## alb1 – Albumin 1 in Salmo salar [P21848]

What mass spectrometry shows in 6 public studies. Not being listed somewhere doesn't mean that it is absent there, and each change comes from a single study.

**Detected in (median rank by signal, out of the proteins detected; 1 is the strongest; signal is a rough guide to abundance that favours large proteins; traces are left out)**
- coelomic fluid — no. 2 of 680 (1 study)
- blood plasma — no. 3 of 370 (1 study)
- blood serum — no. 36 of 440 (1 study)
- pituitary gland — no. 220 of 9400 (1 study)
- telencephalon — no. 450 of 9700 (1 study)
- optic tectum — no. 650 of 9400 (1 study)
- skin mucus — no. 200 of 860 (1 study)
- medulla oblongata — no. 670 of 9100 (1 study)
- cerebellum — no. 740 of 9300 (1 study)
- foodcrust — no. 110 of 190 (1 study)